## At1g29030, Apoptosis inhibitory protein 5 (API5), Arabidopsis thaliana

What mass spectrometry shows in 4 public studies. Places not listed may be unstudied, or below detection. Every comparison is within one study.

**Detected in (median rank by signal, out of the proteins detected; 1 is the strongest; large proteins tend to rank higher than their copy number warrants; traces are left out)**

mature pollen | no. 2100 of 3700 (1 study)
whole plant | no. 3700 of 8500 (2 studies, 2900 to 4400)
seedling | no. 4700 of 6800 (1 study)

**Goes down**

nitrogen starvation vs control with nitrogen [Arabidopsis thaliana Col-0 plants]: 2.8x (n=4)
nitrogen starvation vs control with nitrogen, in atg5 knockout [Arabidopsis thaliana plants]: 1.7x (n=4)